**CGREF1 (Cell growth regulator with EF hand domain protein 1), Sus scrofa**

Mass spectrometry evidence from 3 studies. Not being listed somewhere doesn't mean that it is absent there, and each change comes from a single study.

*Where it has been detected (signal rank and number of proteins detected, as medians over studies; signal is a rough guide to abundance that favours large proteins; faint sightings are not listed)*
- anterior pituitary cells — #3000 of 6400 (1 study)
- endometrium — #3600 of 5100 (1 study)

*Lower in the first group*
- backfat of Ningxiang barrow pigs | 360 days vs 60 days of age | 1.6x (n=3)